Title: Zea mays P80617 Unknown protein from spot 207 of 2D-PAGE of etiolated coleoptile

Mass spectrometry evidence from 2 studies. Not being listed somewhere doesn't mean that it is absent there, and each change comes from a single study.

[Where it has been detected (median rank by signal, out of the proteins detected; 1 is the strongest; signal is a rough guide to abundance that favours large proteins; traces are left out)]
root  #240 of 1700 (2 studies, 150 to 320)
leaf  #810 of 1500 (1 study)

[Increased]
PEG osmotic stress vs control in tolerant line [leaves of popcorn maize seedlings of the osmotic-tolerant inbred line 1824-2]: 3.3× (n=3)
PEG osmotic stress vs control in sensitive line [leaves of popcorn maize seedlings of the osmotic-sensitive inbred line 1877-3]: 2.1× (n=3)